Title: Protein content of airway leukocytes from wild-type domestic pigs (rows 1–242 of 2427)

Leukocytes were collected from the airways of wild-type domestic pigs, cryopreserved and analysed by label-free shotgun proteomics. These pigs are the healthy controls in a cystic fibrosis pig model. In cystic fibrosis, loss of the CFTR anion channel impairs airway defence and leads to cycles of infection and neutrophil-driven inflammation.

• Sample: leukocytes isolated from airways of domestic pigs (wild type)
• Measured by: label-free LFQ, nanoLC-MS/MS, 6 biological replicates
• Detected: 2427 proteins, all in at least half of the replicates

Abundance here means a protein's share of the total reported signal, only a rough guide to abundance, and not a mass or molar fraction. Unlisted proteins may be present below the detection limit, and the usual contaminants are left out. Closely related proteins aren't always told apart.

gene	accession	protein_name	amount (%)
ACTB	Q6QAQ1	Actin, cytoplasmic 1	7.8
VIM	P02543	Vimentin	3.7
NPG4	P51525	Prophenin-2	2.7
LOC100525821	P62802	Histone H4	2.6
HBB	P02067	Hemoglobin subunit beta	2.3
LOC100737768	XP_020942626.1	hemoglobin subunit alpha-like	1.9
H2AC20	XP_013852658.1	histone H2A type 2-C	1.9
H2BC12	XP_020955504.1	histone H2B type 1-K	1.7
S100A8	NP_001153743.1	protein S100-A8	1.3
ANXA2	P19620	Annexin A2	1.1
AHNAK	XP_013849669.2	neuroblast differentiation-associated protein AHNAK	0.97
GAPDH	P00355	Glyceraldehyde-3-phosphate dehydrogenase	0.92
LOC110258650	XP_020937602.1	protegrin-3-like	0.91
S100A9	NP_001171377.1	protein S100-A9	0.89
TMSB4	Q95274	Thymosin beta-4	0.88
MYH9	XP_020947197.1	myosin-9	0.87
ENO1	XP_020950938.1	alpha-enolase isoform X1	0.86
ANXA1	P19619	Annexin A1	0.84
SPTBN1	XP_020943881.1	spectrin beta chain, non-erythrocytic 1 isoform X1	0.79
S100A12	P80310	Protein S100-A12	0.78
SPTAN1	XP_013849361.2	spectrin alpha chain, non-erythrocytic 1	0.77
LMNA	XP_020944105.1	prelamin-A/C isoform X1	0.76
TUBA1B	Q2XVP4	Tubulin alpha-1B chain	0.72
EEF1A1	XP_005654459.1	elongation factor 1-alpha 1 isoform X1	0.72
FLNA	XP_020936397.1	filamin-A isoform X10	0.71
LTF	P14632	Lactotransferrin	0.7
TUBB4B	XP_003122400.2	tubulin beta-4B chain	0.69
UBA52	P63053	Ubiquitin-ribosomal protein eL40 fusion protein	0.66
HSP90AA1	O02705	Heat shock protein HSP 90-alpha	0.65
HSPA8	NP_001230836.1	heat shock cognate 71 kDa protein	0.64
PPIA	P62936	Peptidyl-prolyl cis-trans isomerase A	0.57
PKM	XP_020954784.1	pyruvate kinase PKM isoform X8	0.54
LCP1	XP_005668474.1	plastin-2	0.48
ALDOA	XP_020943663.1	fructose-bisphosphate aldolase A isoform X4	0.47
ANXA5	XP_003129266.2	annexin A5	0.47
TPM3	NP_001001632.1	tropomyosin alpha-3 chain	0.46
CFL1	P10668	Cofilin-1	0.42
HSPA5	XP_001927830.4	78 kDa glucose-regulated protein isoform X2	0.42
SERPINH1	NP_001231061.1	serpin H1 precursor	0.41
TKT	NP_001106151.1	transketolase	0.41
PDIA3	NP_001182041.1	protein disulfide-isomerase A3 precursor	0.41
TGM2	XP_003360037.3	protein-glutamine gamma-glutamyltransferase 2	0.41
HNRNPA2B1	XP_020934637.1	heterogeneous nuclear ribonucleoproteins A2/B1 isoform X1	0.39
LGALS1	NP_001001867.1	galectin-1	0.39
TLN1	XP_020921358.1	talin-1 isoform X5	0.39
PGK1	Q7SIB7	Phosphoglycerate kinase 1	0.37
LMNB1	XP_003123930.2	lamin-B1	0.36
PFN1	NP_001231345.1	profilin-1	0.35
HNRNPK	XP_020919685.1	heterogeneous nuclear ribonucleoprotein K isoform X3	0.34
ATP5F1B	XP_001929445.4	ATP synthase subunit beta, mitochondrial	0.34
ACTN1	NP_001229990.1	alpha-actinin-1	0.34
HSP90B1	Q29092	Endoplasmin	0.33
CLTC	XP_020921708.1	clathrin heavy chain 1 isoform X3	0.33
CORO1A	XP_020943688.1	coronin-1A	0.32
EEF2	XP_003354050.1	elongation factor 2 isoform X1	0.32
FYCO1	XP_020923858.1	FYVE and coiled-coil domain-containing protein 1 isoform X2	0.32
YWHAZ	XP_020944416.1	14-3-3 protein zeta/delta isoform X1	0.31
YWHAE	XP_020923210.1	14-3-3 protein epsilon isoform X1	0.3
P4HB	XP_020922086.1	protein disulfide-isomerase	0.3
LDHA	P00339	L-lactate dehydrogenase A chain	0.29
MSN	P26042	Moesin	0.29
SERPINB1	XP_003482167.1	leukocyte elastase inhibitor	0.29
AZU1	P80015	Azurocidin	0.29
AKAP12	XP_001927300.5	A-kinase anchor protein 12	0.28
PLEC	XP_020946039.1	plectin isoform X16	0.27
ATP5F1A	P80021	ATP synthase F(1) complex subunit alpha, mitochondrial	0.27
CAP1	XP_020951657.1	adenylyl cyclase-associated protein 1 isoform X1	0.27
CALM2	XP_003125211.1	calmodulin	0.26
H1-2	NP_001020387.1	histone H1.2	0.26
PEBP1	XP_003132938.1	phosphatidylethanolamine-binding protein 1 isoform X1	0.25
HNRNPM	XP_005654810.2	heterogeneous nuclear ribonucleoprotein M isoform X1	0.24
TAGLN2	XP_020945244.1	transgelin-2	0.24
TMSB10	P21753	Thymosin beta-10	0.23
VCL	P26234	Vinculin	0.23
MYL6	P60662	Myosin light polypeptide 6	0.22
TPI1	Q29371	Triosephosphate isomerase	0.22
ANXA6	XP_005672670.3	annexin A6	0.22
GPI	P08059	Glucose-6-phosphate isomerase	0.21
HMGB1	P12682	High mobility group protein B1	0.21
HNRNPA1	XP_005663912.1	heterogeneous nuclear ribonucleoprotein A1 isoform X2	0.21
NCL	XP_020930619.1	nucleolin isoform X2	0.21
MYH10	XP_020923522.1	myosin-10	0.21
ARHGDIA	XP_020921798.1	rho GDP-dissociation inhibitor 1 isoform X2	0.2
TUBB	Q767L7	Tubulin beta chain	0.2
DPYSL2	XP_001927831.1	dihydropyrimidinase-related protein 2 isoform X3	0.2
HSP90AB1	XP_005666120.1	heat shock protein HSP 90-beta isoform X1	0.19
YWHAB	XP_005673018.1	14-3-3 protein beta/alpha	0.19
IQGAP1	XP_020954569.1	ras GTPase-activating-like protein IQGAP1	0.19
PGD	XP_003127605.2	6-phosphogluconate dehydrogenase, decarboxylating	0.18
CALR	P28491	Calreticulin	0.18
EIF4A1	NP_001093666.1	eukaryotic initiation factor 4A-I	0.18
NPM1	XP_013846116.1	nucleophosmin	0.17
PSAP	XP_020927548.1	saposin-B-Val isoform X5	0.17
PARK7	NP_001072131.1	Parkinson disease protein 7	0.17
TALDO1	NP_001231864.1	transaldolase	0.16
ACTR3	NP_001127815.1	actin-related protein 3	0.16
ARHGDIB	NP_001231169.1	rho GDP-dissociation inhibitor 2	0.16
HMGB2	P17741	High mobility group protein B2	0.16
SFPQ	XP_020951556.1	splicing factor, proline- and glutamine-rich isoform X1	0.16
MDH2	NP_001231082.1	malate dehydrogenase, mitochondrial	0.15
ACTN4	XP_003355931.2	alpha-actinin-4 isoform X3	0.15
RACK1	P63246	Small ribosomal subunit protein RACK1	0.15
GDI2	Q6Q7J2	Rab GDP dissociation inhibitor beta	0.15
CBR2	Q29529	Carbonyl reductase [NADPH] 2	0.15
DDX17	XP_020947146.1	probable ATP-dependent RNA helicase DDX17, partial	0.15
PGAM1	XP_003483583.1	phosphoglycerate mutase 1	0.15
VCP	P03974	Transitional endoplasmic reticulum ATPase	0.15
PRDX1	XP_020952403.1	peroxiredoxin-1	0.15
SERPINB10	NP_001231090.1	serpin B10	0.15
RAN	XP_020928360.1	GTP-binding nuclear protein Ran	0.14
CAT	O62839	Catalase	0.14
F13A1	XP_001927665.3	coagulation factor XIII A chain	0.14
EPB41L2	XP_020943720.1	band 4.1-like protein 2 isoform X1	0.14
LDHB	P00336	L-lactate dehydrogenase B chain	0.14
PPIB	XP_020949539.1	peptidyl-prolyl cis-trans isomerase B	0.14
HSPD1	NP_001241645.1	60 kDa heat shock protein, mitochondrial	0.13
HNRNPA3	XP_020930797.1	heterogeneous nuclear ribonucleoprotein A3 isoform X5	0.13
PCBP1	XP_003125105.1	poly(rC)-binding protein 1	0.13
ALDH2	Q2XQV4	Aldehyde dehydrogenase, mitochondrial	0.13
DHX9	XP_020919438.1	ATP-dependent RNA helicase A isoform X1	0.13
CLIC1	XP_020954121.1	chloride intracellular channel protein 1	0.13
RPLP2	NP_001231795.1	60S acidic ribosomal protein P2	0.13
RPSA	Q4GWZ2	Small ribosomal subunit protein uS2	0.13
LOC100739163	XP_020938403.1	glutathione S-transferase P-like isoform X3	0.12
HNRNPD	XP_020957543.1	heterogeneous nuclear ribonucleoprotein D0 isoform X3	0.12
UBA1	XP_020936016.1	ubiquitin-like modifier-activating enzyme 1	0.12
PYGL	NP_001116644.1	glycogen phosphorylase, liver form	0.12
TPM4	P67937	Tropomyosin alpha-4 chain	0.12
WDR1	XP_020956671.1	WD repeat-containing protein 1	0.12
DPYSL3	XP_003124114.4	dihydropyrimidinase-related protein 3	0.12
GNAI2	XP_020924205.1	guanine nucleotide-binding protein G(i) subunit alpha-2 isoform X1	0.11
HSPA1B	Q6S4N2	Heat shock 70 kDa protein 1B	0.11
CKAP4	NP_001231560.1	cytoskeleton-associated protein 4	0.11
NME2	Q2EN76	Nucleoside diphosphate kinase B	0.11
KCTD12	XP_020921390.1	BTB/POZ domain-containing protein KCTD12	0.11
CSE1L	NP_001230144.1	exportin-2	0.11
RETN	NP_998948.1	resistin precursor	0.11
DYNC1H1	XP_020937243.1	cytoplasmic dynein 1 heavy chain 1	0.11
ILF3	XP_020939457.1	interleukin enhancer-binding factor 3 isoform X4	0.11
PDIA4	NP_001254763.1	protein disulfide-isomerase A4 precursor	0.11
LTA4H	NP_001172061.2	leukotriene A-4 hydrolase	0.11
ARPC1B	XP_020941233.1	actin-related protein 2/3 complex subunit 1B isoform X1	0.11
CAVIN1	XP_020922642.1	polymerase I and transcript release factor	0.1
SELENBP1	XP_001929678.1	selenium-binding protein 1 isoform X3	0.1
PRDX2	NP_001231403.1	peroxiredoxin-2	0.1
HNRNPF	XP_020929556.1	heterogeneous nuclear ribonucleoprotein F	0.1
YWHAQ	XP_020943521.1	14-3-3 protein theta	0.1
RPLP0	Q29214	Large ribosomal subunit protein uL10	0.1
HNRNPL	XP_020950008.1	heterogeneous nuclear ribonucleoprotein L	0.1
PTMA	NP_001153558.1	prothymosin alpha	0.1
GNB2	XP_020941908.1	guanine nucleotide-binding protein G(I)/G(S)/G(T) subunit beta-2	0.099
H1-5	XP_020955494.1	histone H1.5	0.098
RNH1	P10775	Ribonuclease inhibitor	0.097
PGLYRP1	NP_001001260.1	peptidoglycan recognition protein 1 precursor	0.096
PTBP1	Q29099	Polypyrimidine tract-binding protein 1	0.096
GANAB	XP_005660829.1	neutral alpha-glucosidase AB isoform X3	0.096
CAPZB	A0PFK7	F-actin-capping protein subunit beta	0.096
FSCN1	NP_001139772.1	fascin	0.094
TCP1	NP_001230356.1	T-complex protein 1 subunit alpha	0.094
LSP1	XP_020938262.1	lymphocyte-specific protein 1 isoform X3	0.093
AKR1A1	P50578	Aldo-keto reductase family 1 member A1	0.093
RPS12	P46405	Small ribosomal subunit protein eS12	0.092
HSPB1	Q5S1U1	Heat shock protein beta-1	0.09
ARPC2	NP_001177168.1	actin-related protein 2/3 complex subunit 2	0.09
PRTN3	XP_013850254.1	myeloblastin	0.089
HNRNPH1	XP_020939989.1	heterogeneous nuclear ribonucleoprotein H isoform X7	0.088
STOM	XP_020923940.1	erythrocyte band 7 integral membrane protein	0.085
RAC1	NP_001230514.1	ras-related C3 botulinum toxin substrate 1	0.084
LYZ	P12068	Lysozyme C-2	0.083
ACTR2	NP_001127826.1	actin-related protein 2	0.083
LCN2	NP_001231339.1	neutrophil gelatinase-associated lipocalin precursor	0.083
S100A10	XP_005663495.1	protein S100-A10 isoform X1	0.082
IDH2	NP_001157479.1	isocitrate dehydrogenase	0.082
ACO2	P16276	Aconitate hydratase, mitochondrial	0.082
VAT1	XP_005657006.1	synaptic vesicle membrane protein VAT-1 homolog	0.082
EEF1G	XP_005660855.3	elongation factor 1-gamma	0.082
TXN	P82460	Thioredoxin	0.082
HK3	XP_003123703.1	hexokinase-3 isoform X1	0.081
HNRNPC	XP_020953924.1	heterogeneous nuclear ribonucleoproteins C1/C2 isoform X4	0.081
HP	Q8SPS7	Haptoglobin	0.081
PDIA6	NP_001182048.1	protein disulfide-isomerase A6 precursor	0.08
LMNB2	XP_003354039.2	lamin-B2	0.079
DDX39B	Q29024	Spliceosome RNA helicase DDX39B	0.077
CRABP1	NP_001121964.1	cellular retinoic acid-binding protein 1	0.077
CCT2	NP_001163991.1	T-complex protein 1 subunit beta	0.077
CAVIN2	XP_005652497.1	serum deprivation-response protein	0.076
SEPTIN2	XP_020930257.1	septin-2 isoform X2	0.076
EZR	XP_013847913.2	ezrin	0.075
EIF5A	XP_020923476.1	eukaryotic translation initiation factor 5A-1 isoform X2	0.075
ELANE	XP_003123034.2	neutrophil elastase	0.074
ORM1	XP_005660429.1	alpha-1-acid glycoprotein isoform X2	0.074
CAPZA1	A0PFK5	F-actin-capping protein subunit alpha-1	0.074
EEF1D	XP_020946118.1	elongation factor 1-delta isoform X2	0.074
EFHD2	XP_003127676.1	EF-hand domain-containing protein D2	0.073
ITGB2	P53714	Integrin beta-2	0.072
CCT8	XP_003358947.2	T-complex protein 1 subunit theta	0.072
HNRNPR	XP_020951173.1	heterogeneous nuclear ribonucleoprotein R isoform X2	0.072
VDAC2	Q9MZ15	Non-selective voltage-gated ion channel VDAC2	0.072
CCT3	NP_001231109.1	T-complex protein 1 subunit gamma	0.071
RHOA	XP_020924181.1	transforming protein RhoA isoform X1	0.071
KHSRP	XP_020939646.1	far upstream element-binding protein 2 isoform X2	0.071
G6PD	XP_020936403.1	glucose-6-phosphate 1-dehydrogenase isoform X1	0.07
LASP1	XP_020922719.1	LIM and SH3 domain protein 1 isoform X1	0.07
ANXA4	P08132	Annexin A4	0.069
MIF	P80928	Macrophage migration inhibitory factor	0.069
PRDX6	Q9TSX9	Peroxiredoxin-6	0.068
ALOX15	P16469	Polyunsaturated fatty acid lipoxygenase ALOX15	0.067
GIMAP4	XP_020934572.1	GTPase IMAP family member 4	0.067
ALDH9A1	XP_005663205.1	4-trimethylaminobutyraldehyde dehydrogenase isoform X1	0.067
SND1	XP_020934292.1	staphylococcal nuclease domain-containing protein 1	0.066
SLC25A5	XP_001927475.1	ADP/ATP translocase 2	0.066
CCT5	XP_020932224.1	T-complex protein 1 subunit epsilon isoform X1	0.066
MATR3	XP_013850634.1	matrin-3 isoform X4	0.066
RPLP1	A1XQU7	Large ribosomal subunit protein P1	0.065
PABPC1	XP_001927782.1	polyadenylate-binding protein 1	0.065
H2AZ2	XP_020934317.1	histone H2A.V	0.064
FKBP1A	NP_001033089.1	peptidyl-prolyl cis-trans isomerase FKBP1A	0.063
FHL1	XP_020935183.1	four and a half LIM domains protein 1 isoform X5	0.063
RPS3	Q0Z8U2	Small ribosomal subunit protein uS3	0.063
COTL1	XP_003361781.2	coactosin-like protein	0.062
ST13	XP_003481579.1	hsc70-interacting protein	0.061
FLNB	XP_020924726.1	filamin-B isoform X7	0.061
ADD1	XP_013833946.2	alpha-adducin	0.06
TXNDC5	XP_020955819.1	thioredoxin domain-containing protein 5	0.06
MDH1	P11708	Malate dehydrogenase, cytoplasmic	0.059
GLUD1	P42174	Glutamate dehydrogenase 1, mitochondrial	0.059
STIP1	XP_003353842.1	stress-induced-phosphoprotein 1	0.059
LAP3	P28839	Cytosol aminopeptidase	0.059
RPL12	XP_005660499.1	60S ribosomal protein L12	0.059
LOC100622780	XP_020937606.1	lamina-associated polypeptide 2 isoform X1	0.058
H1-10	XP_003132451.1	histone H1x	0.058
LRP1	XP_020947485.1	prolow-density lipoprotein receptor-related protein 1	0.058
RRBP1	XP_020933696.1	ribosome-binding protein 1 isoform X2	0.057
TAGLN	NP_001231079.1	transgelin	0.057
MRLC2	XP_020951792.1	myosin regulatory light chain 12B	0.057
FLII	XP_020923641.1	protein flightless-1 homolog isoform X1	0.056
RPN1	Q9GMB0	Dolichyl-diphosphooligosaccharide--protein glycosyltransferase subunit 1	0.056
PPP2R1A	P54612	Serine/threonine-protein phosphatase 2A 65 kDa regulatory subunit A alpha isoform	0.056
AHCY	Q710C4	Adenosylhomocysteinase	0.055
HSPE1	NP_999472.1	10 kDa heat shock protein, mitochondrial	0.055
ARPC5	NP_001127829.1	actin-related protein 2/3 complex subunit 5	0.055
SEPTIN7	XP_003134838.1	septin-7 isoform X1	0.055

Neutrophil proteins are prominent, including the pig cathelicidins prophenin-2 and protegrin-3-like, the calprotectin subunits S100-A8 and S100-A9, S100-A12 and lactotransferrin. Hemoglobin ranks high, which suggests red cells carried over with the airway cells. Serpin H1 and keratin 8 suggest some non-leukocyte cells in the preparation.